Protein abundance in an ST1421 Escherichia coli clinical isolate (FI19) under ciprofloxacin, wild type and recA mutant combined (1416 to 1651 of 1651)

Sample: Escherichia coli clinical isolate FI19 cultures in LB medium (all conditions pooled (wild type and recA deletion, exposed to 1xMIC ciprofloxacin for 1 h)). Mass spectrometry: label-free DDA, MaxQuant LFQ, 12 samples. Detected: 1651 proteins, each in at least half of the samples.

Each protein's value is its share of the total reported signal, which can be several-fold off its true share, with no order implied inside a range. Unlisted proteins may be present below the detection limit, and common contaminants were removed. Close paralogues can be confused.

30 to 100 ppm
- anmK
- bamE
- btuF
- cca
- csdA
- cusR
- cysM
- dbpA
- ECFI19_02576 (predicted DNA-binding transcriptional regulator)
- ECFI19_03366 (IS1 protein InsA)
- epmB
- FAZ83_00725
- FAZ83_02385
- FAZ83_02415
- FAZ83_02690
- FAZ83_04450
- FAZ83_06805
- FAZ83_09260
- FAZ83_11565
- FAZ83_13050
- FAZ83_13330
- FAZ83_13685
- FAZ83_14825
- FAZ83_17645
- FAZ83_17960
- FAZ83_20255
- FAZ83_22580
- FAZ83_25490
- feoB
- gabT
- glrR
- gluQRS
- matP
- mdtE
- otsA
- pheA
- purF
- qorB
- rluA
- rsmF
- tehB
- thiB
- torA
- tyrA
- ubiH
- yecC

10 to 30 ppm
- acnA
- ampE
- amyA
- argR
- arnA
- asmA
- bcsG
- betB
- caiA
- caiE
- caiF
- cecR
- chaB
- citF
- clcA
- cmoM
- comR
- cpdA
- cyaA
- cynR
- cytR
- dnaE
- dnaG
- dpiA
- dusC
- ebgR
- ECFI19_00268 (predicted oxidoreductase)
- ECFI19_01307 (diguanylate cyclase, transcriptional modulator)
- eco
- edd
- exoX
- FAZ83_00680
- FAZ83_00755
- FAZ83_00790
- FAZ83_00855
- FAZ83_01325
- FAZ83_01400
- FAZ83_02020
- FAZ83_02075
- FAZ83_02225
- FAZ83_02450
- FAZ83_02880
- FAZ83_02940
- FAZ83_03145
- FAZ83_03330
- FAZ83_03905
- FAZ83_03930
- FAZ83_04220
- FAZ83_04265
- FAZ83_04380
- FAZ83_04470
- FAZ83_04540
- FAZ83_04610
- FAZ83_04615
- FAZ83_04885
- FAZ83_04990
- FAZ83_05990
- FAZ83_06220
- FAZ83_06625
- FAZ83_06830
- FAZ83_08215
- FAZ83_08390
- FAZ83_08690
- FAZ83_09095
- FAZ83_09345
- FAZ83_09720
- FAZ83_10315
- FAZ83_11355
- FAZ83_11595
- FAZ83_11770
- FAZ83_12355
- FAZ83_13625
- FAZ83_14050
- FAZ83_14420
- FAZ83_15125
- FAZ83_15230
- FAZ83_15530
- FAZ83_15765
- FAZ83_16260
- FAZ83_17610
- FAZ83_18665
- FAZ83_18695
- FAZ83_20250
- FAZ83_20260
- FAZ83_20865
- FAZ83_21855
- FAZ83_21875
- FAZ83_21880
- FAZ83_21960
- FAZ83_22330
- FAZ83_22905
- FAZ83_22975
- FAZ83_23070
- FAZ83_23445
- FAZ83_23535
- FAZ83_24150
- FAZ83_25550
- fghA
- fhuC
- folB
- ftsQ
- fucR
- gabD
- galR
- glgX
- gltB
- gltL
- gppA
- hemA
- hemD
- hisA
- hisC
- hisD
- hisP
- hmsP
- holA
- holB
- hycI
- ilvA
- ilvB
- iraP
- lapB
- ldtC
- lolC
- lrhA
- malY
- mdtA
- menF
- metB
- mglA
- mlc
- mrdB
- murP
- murR
- mutL
- nadK
- napG
- narJ
- nhaB
- nlpE
- nrfA
- pbgA
- phoB
- pldB
- plsX
- pqiC
- proP
- pspF
- purM
- purT
- putA
- qseG
- rbn
- rbsR
- rcsD
- recF
- rhlE
- rimJ
- rlmD
- rpoE
- rsxC
- rsxG
- rutR
- selO
- sfsA
- sufD
- sufS
- thrA
- tilS
- topB
- trpB
- tsaA
- ttdB
- tusD
- xseA
- yafV
- ybcJ
- ydiV
- yeaY
- yehT
- zntR
- znuC

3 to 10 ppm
- asnC
- FAZ83_06235
- FAZ83_13070
- FAZ83_15070
- FAZ83_16610
- mrdA
- rstB
- uxuR